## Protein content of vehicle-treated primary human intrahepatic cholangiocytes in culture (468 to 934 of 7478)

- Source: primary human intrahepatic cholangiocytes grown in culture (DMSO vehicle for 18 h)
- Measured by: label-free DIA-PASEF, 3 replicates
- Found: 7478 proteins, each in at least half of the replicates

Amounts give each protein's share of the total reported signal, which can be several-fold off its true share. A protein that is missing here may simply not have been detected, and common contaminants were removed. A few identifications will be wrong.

468. NARS1 — 0.041%
469. BCAP31 — 0.041%
470. MYOF — 0.041%
471. RPL35 — 0.04%
472. RPL10A — 0.04%
473. SLC3A2 — 0.04%
474. PTMA — 0.04%
475. PAICS — 0.04%
476. EIF2S3 — 0.04%
477. SNU13 — 0.04%
478. SCARB2 — 0.04%
479. ARF1 — 0.04%
480. DAB2 — 0.04%
481. SEC13 — 0.04%
482. PDLIM5 — 0.04%
483. U2AF2 — 0.04%
484. IMPDH2 — 0.04%
485. PAK2 — 0.04%
486. COLGALT1 — 0.04%
487. CYB5R3 — 0.04%
488. ARPC2 — 0.04%
489. PUF60 — 0.04%
490. EIF6 — 0.039%
491. GLRX3 — 0.039%
492. ACTR2 — 0.039%
493. SSB — 0.039%
494. PAK1 — 0.039%
495. BANF1 — 0.039%
496. PSMC6 — 0.039%
497. AP1B1 — 0.039%
498. IARS1 — 0.039%
499. ACTBL2 — 0.038%
500. ADSS2 — 0.038%
501. KRT19 — 0.038%
502. COX5B — 0.038%
503. RUVBL2 — 0.038%
504. FSCN1 — 0.038%
505. HNRNPR — 0.038%
506. RPS17 — 0.038%
507. SNRPD3 — 0.038%
508. PSMA6 — 0.038%
509. CAPN1 — 0.038%
510. PSMA4 — 0.037%
511. ELAVL1 — 0.037%
512. H3C1 — 0.037%
513. TNPO1 — 0.037%
514. IGF2BP3 — 0.037%
515. PTGES — 0.037%
516. FKBP2 — 0.037%
517. ACO2 — 0.037%
518. MIOS — 0.037%
519. TRAP1 — 0.037%
520. PSMD3 — 0.037%
521. GSTM3 — 0.036%
522. ATP5MF — 0.036%
523. TPT1 — 0.036%
524. AP2B1 — 0.036%
525. SOD1 — 0.036%
526. RPL26 — 0.036%
527. SSBP1 — 0.036%
528. TMX1 — 0.036%
529. PRMT1 — 0.036%
530. DPYSL3 — 0.036%
531. HEXB — 0.036%
532. PFN2 — 0.036%
533. PYGM — 0.036%
534. SSR1 — 0.036%
535. CBR1 — 0.036%
536. ESYT1 — 0.036%
537. SFPQ — 0.036%
538. RAB14 — 0.036%
539. PSMD13 — 0.035%
540. FTH1 — 0.035%
541. CDC42 — 0.035%
542. GDI1 — 0.035%
543. PGRMC2 — 0.035%
544. NONO — 0.035%
545. RPL9 — 0.035%
546. MAP1B — 0.035%
547. GNS — 0.035%
548. TMEM43 — 0.035%
549. HARS1 — 0.035%
550. HK1 — 0.035%
551. SSR3 — 0.035%
552. CAST — 0.035%
553. MTHFD1 — 0.034%
554. SRSF6 — 0.034%
555. NDUFV2 — 0.034%
556. EPRS1 — 0.034%
557. STT3A — 0.034%
558. LMAN1 — 0.034%
559. PTBP1 — 0.034%
560. RNPEP — 0.034%
561. PSMB2 — 0.034%
562. BLVRA — 0.034%
563. NQO1 — 0.034%
564. TPM1 — 0.034%
565. CIT — 0.034%
566. TARS1 — 0.034%
567. USP5 — 0.034%
568. SQOR — 0.034%
569. LMNB2 — 0.034%
570. LAMB1 — 0.034%
571. RBBP7 — 0.034%
572. FDPS — 0.034%
573. YARS1 — 0.034%
574. UQCRC2 — 0.033%
575. SEC61G — 0.033%
576. P4HA2 — 0.033%
577. ANKRD17 — 0.033%
578. UBE2L3 — 0.033%
579. TBCB — 0.033%
580. PRKDC — 0.033%
581. SEPTIN7 — 0.033%
582. FABP5 — 0.033%
583. GNB1 — 0.033%
584. TUBB4A — 0.033%
585. MAOA — 0.033%
586. IGF2R — 0.033%
587. PFDN6 — 0.033%
588. SEC24C — 0.033%
589. PON2 — 0.033%
590. ETFA — 0.033%
591. GARS1 — 0.033%
592. CSTB — 0.033%
593. RAB2A — 0.033%
594. CMPK1 — 0.033%
595. UGP2 — 0.033%
596. SEC23A — 0.032%
597. ARPC1B — 0.032%
598. RAB18 — 0.032%
599. FKBP9 — 0.032%
600. ADH5 — 0.032%
601. API5 — 0.032%
602. LIMA1 — 0.032%
603. TXNDC17 — 0.032%
604. PDCD6IP — 0.032%
605. SLC25A4 — 0.032%
606. CNPY2 — 0.032%
607. SERPINB9 — 0.032%
608. NSF — 0.032%
609. STRAP — 0.032%
610. COL6A3 — 0.032%
611. EIF3B — 0.032%
612. CPNE2 — 0.032%
613. EIF3L — 0.032%
614. AKR1B1 — 0.032%
615. ATP5PO — 0.032%
616. SH3GL1 — 0.032%
617. PCNA — 0.032%
618. HSPA4 — 0.031%
619. CAND1 — 0.031%
620. PSMD1 — 0.031%
621. LMCD1 — 0.031%
622. LAMTOR1 — 0.031%
623. TM9SF3 — 0.031%
624. S100A13 — 0.031%
625. AIMP1 — 0.031%
626. ATP5MK — 0.031%
627. PGLS — 0.031%
628. STRBP — 0.031%
629. BAG2 — 0.031%
630. ERP44 — 0.031%
631. PSMB4 — 0.031%
632. BLMH — 0.03%
633. SRSF11 — 0.03%
634. HMGB1 — 0.03%
635. SRPRB — 0.03%
636. EMD — 0.03%
637. MYH10 — 0.03%
638. LSM3 — 0.03%
639. FBL — 0.03%
640. SDHB — 0.03%
641. SAR1B — 0.03%
642. SHMT2 — 0.03%
643. ATP5F1C — 0.03%
644. EIF3F — 0.03%
645. SRSF7 — 0.03%
646. ALDH6A1 — 0.03%
647. EIF1B — 0.03%
648. MYDGF — 0.03%
649. G3BP2 — 0.029%
650. MYBBP1A — 0.029%
651. KARS1 — 0.029%
652. DDX39A — 0.029%
653. AARS1 — 0.029%
654. COX4I1 — 0.029%
655. ARHGAP18 — 0.029%
656. CAPRIN1 — 0.029%
657. ARPC5 — 0.029%
658. IPO5 — 0.029%
659. ANP32B — 0.029%
660. HADHA — 0.029%
661. LARS1 — 0.029%
662. OLA1 — 0.029%
663. DYNC1H1 — 0.029%
664. RTCB — 0.029%
665. PDLIM7 — 0.029%
666. MOGS — 0.029%
667. CYB5B — 0.029%
668. MARS1 — 0.029%
669. RBMX — 0.029%
670. GFPT1 — 0.029%
671. LAMP1 — 0.029%
672. PDAP1 — 0.028%
673. NIBAN2 — 0.028%
674. ERGIC1 — 0.028%
675. DYNLRB1 — 0.028%
676. VDAC3 — 0.028%
677. AIMP2 — 0.028%
678. NT5E — 0.028%
679. RAB5C — 0.028%
680. ACAT1 — 0.028%
681. TMPO — 0.028%
682. SERPINB2 — 0.028%
683. GPX8 — 0.028%
684. ANP32A — 0.028%
685. PYGL — 0.028%
686. UQCRC1 — 0.028%
687. RAD23B — 0.028%
688. RPS24 — 0.028%
689. SF3B2 — 0.028%
690. COTL1 — 0.028%
691. SARS1 — 0.028%
692. SERBP1 — 0.028%
693. RCN2 — 0.028%
694. EIF3J — 0.028%
695. SYNC — 0.028%
696. CTNNA1 — 0.028%
697. CYGB — 0.028%
698. HINT1 — 0.028%
699. PLOD3 — 0.027%
700. PSMD5 — 0.027%
701. GK — 0.027%
702. CPD — 0.027%
703. BCAT1 — 0.027%
704. HSD17B12 — 0.027%
705. ERO1A — 0.027%
706. DBN1 — 0.027%
707. DLST — 0.027%
708. FKBP3 — 0.027%
709. PALM2AKAP2 — 0.027%
710. PSMC5 — 0.027%
711. SKP1 — 0.027%
712. PPP4R1 — 0.027%
713. GCN1 — 0.027%
714. PGM1 — 0.027%
715. DST — 0.026%
716. MATR3 — 0.026%
717. RSL1D1 — 0.026%
718. SRI — 0.026%
719. AP2M1 — 0.026%
720. UFM1 — 0.026%
721. AK2 — 0.026%
722. GRPEL1 — 0.026%
723. UBQLN1 — 0.026%
724. PAFAH1B2 — 0.026%
725. SSRP1 — 0.026%
726. PLAT — 0.026%
727. COPZ1 — 0.026%
728. LARP1 — 0.026%
729. SRSF9 — 0.026%
730. MTMR1 — 0.026%
731. FARSB — 0.026%
732. MYO1C — 0.026%
733. ATP6V1A — 0.026%
734. RER1 — 0.025%
735. NAPA — 0.025%
736. SEC24D — 0.025%
737. ERLIN2 — 0.025%
738. HSD11B1 — 0.025%
739. CUL4B — 0.025%
740. ATP6V1B2 — 0.025%
741. BAX — 0.025%
742. ATAD3A — 0.025%
743. PRKAR1A — 0.025%
744. LNPEP — 0.025%
745. ITGA5 — 0.025%
746. PPP1CC — 0.025%
747. NUDT5 — 0.025%
748. RBMS1 — 0.025%
749. RSU1 — 0.025%
750. SRP9 — 0.025%
751. EIF3E — 0.025%
752. PML — 0.025%
753. PDHA1 — 0.025%
754. PSMA3 — 0.025%
755. GOLGA4 — 0.025%
756. OGDH — 0.025%
757. RPL36AL — 0.024%
758. CUTA — 0.024%
759. DPP4 — 0.024%
760. MCFD2 — 0.024%
761. ERH — 0.024%
762. TUBA1C — 0.024%
763. ACO1 — 0.024%
764. MBOAT7 — 0.024%
765. DNAJB1 — 0.024%
766. STOML2 — 0.024%
767. PTPA — 0.024%
768. NUP93 — 0.024%
769. TMOD3 — 0.024%
770. RPS26 — 0.024%
771. IFIT5 — 0.024%
772. CPNE3 — 0.024%
773. ACTR1B — 0.024%
774. DNAJA2 — 0.024%
775. FERMT2 — 0.024%
776. DHCR24 — 0.024%
777. KYNU — 0.024%
778. SNTB2 — 0.024%
779. ARPC5L — 0.024%
780. GSDME — 0.024%
781. CARS1 — 0.024%
782. PSMD4 — 0.024%
783. IKBIP — 0.024%
784. VPS35 — 0.024%
785. CNDP2 — 0.024%
786. CYB5A — 0.023%
787. SARNP — 0.023%
788. JPT2 — 0.023%
789. CARHSP1 — 0.023%
790. NOP58 — 0.023%
791. ATP5ME — 0.023%
792. QARS1 — 0.023%
793. LAP3 — 0.023%
794. TNS3 — 0.023%
795. RPS23 — 0.023%
796. EIF3D — 0.023%
797. FH — 0.023%
798. ATP6V0D1 — 0.023%
799. HMGA1 — 0.023%
800. ATP5PB — 0.023%
801. CACYBP — 0.023%
802. ATP5MG — 0.023%
803. PLP2 — 0.023%
804. ERAP1 — 0.023%
805. SF3B1 — 0.023%
806. RPL36A — 0.023%
807. EIF3H — 0.023%
808. DHCR7 — 0.023%
809. TSN — 0.023%
810. CORO1B — 0.023%
811. HSD17B4 — 0.023%
812. DHX15 — 0.023%
813. DNAJB4 — 0.022%
814. MMP14 — 0.022%
815. ITGAV — 0.022%
816. SNX1 — 0.022%
817. RANGAP1 — 0.022%
818. P3H1 — 0.022%
819. SCFD1 — 0.022%
820. DECR1 — 0.022%
821. LDLR — 0.022%
822. CBS — 0.022%
823. NCEH1 — 0.022%
824. DRG1 — 0.022%
825. UCHL3 — 0.022%
826. REEP5 — 0.022%
827. EPHB2 — 0.022%
828. LMNB1 — 0.022%
829. EIF3M — 0.022%
830. PYGB — 0.022%
831. TMED10 — 0.022%
832. SEPTIN11 — 0.022%
833. LTA4H — 0.022%
834. ENG — 0.022%
835. LETM1 — 0.022%
836. OAT — 0.022%
837. EIF3K — 0.022%
838. ALCAM — 0.022%
839. GART — 0.022%
840. TUT4 — 0.022%
841. RHOA — 0.022%
842. OTUB1 — 0.022%
843. DNAJB11 — 0.022%
844. CD99 — 0.022%
845. PGM2 — 0.022%
846. CDV3 — 0.021%
847. MAT2B — 0.021%
848. EIF2A — 0.021%
849. LIPA — 0.021%
850. TAGLN3 — 0.021%
851. EIF3I — 0.021%
852. ATOX1 — 0.021%
853. AHNAK2 — 0.021%
854. SH3BGRL — 0.021%
855. MRPL12 — 0.021%
856. HNRNPH3 — 0.021%
857. AP2A2 — 0.021%
858. PAFAH1B1 — 0.021%
859. CTPS1 — 0.021%
860. BZW1 — 0.021%
861. UBA3 — 0.021%
862. SF3B3 — 0.021%
863. COPE — 0.021%
864. GBE1 — 0.021%
865. PDHB — 0.021%
866. VPS4B — 0.021%
867. DNAJA1 — 0.021%
868. CNBP — 0.021%
869. EWSR1 — 0.021%
870. ALDH18A1 — 0.021%
871. PRXL2A — 0.021%
872. TIMM13 — 0.021%
873. FAM3C — 0.021%
874. MAPRE1 — 0.021%
875. GGH — 0.021%
876. VBP1 — 0.02%
877. GFPT2 — 0.02%
878. NDUFS1 — 0.02%
879. BUB3 — 0.02%
880. SH3GLB1 — 0.02%
881. XRN2 — 0.02%
882. IGF2BP2 — 0.02%
883. SEC23IP — 0.02%
884. PSMB7 — 0.02%
885. UBE2M — 0.02%
886. EIF4A3 — 0.02%
887. COPB1 — 0.02%
888. ACADVL — 0.02%
889. KHDRBS1 — 0.02%
890. ADRM1 — 0.02%
891. CTSL — 0.02%
892. GMPS — 0.02%
893. TOR1AIP1 — 0.02%
894. GET3 — 0.02%
895. IDH3A — 0.02%
896. DNM1L — 0.02%
897. NSFL1C — 0.02%
898. COL3A1 — 0.02%
899. HSD17B10 — 0.02%
900. MAP1A — 0.02%
901. PTBP3 — 0.02%
902. EDF1 — 0.02%
903. ELOC — 0.02%
904. PFDN2 — 0.02%
905. PEA15 — 0.02%
906. SLC26A6 — 0.02%
907. SEC61A1 — 0.02%
908. TMEM104 — 0.02%
909. CSDE1 — 0.02%
910. UBE2K — 0.02%
911. DLAT — 0.02%
912. MRM3 — 0.02%
913. CHCHD3 — 0.019%
914. IMPA1 — 0.019%
915. UQCRFS1 — 0.019%
916. H2AZ1/H2AZ2 — 0.019%
917. GSTM1 — 0.019%
918. NUCB2 — 0.019%
919. BZW2 — 0.019%
920. TOP1 — 0.019%
921. GSTM2 — 0.019%
922. PSME3 — 0.019%
923. DDX6 — 0.019%
924. CRTAP — 0.019%
925. GSS — 0.019%
926. PTPN1 — 0.019%
927. PABPC4 — 0.019%
928. SNX3 — 0.019%
929. SLC1A5 — 0.019%
930. PNP — 0.019%
931. DYNC1I2 — 0.019%
932. AHSA1 — 0.019%
933. MTHFD1L — 0.019%
934. NDUFA9 — 0.019%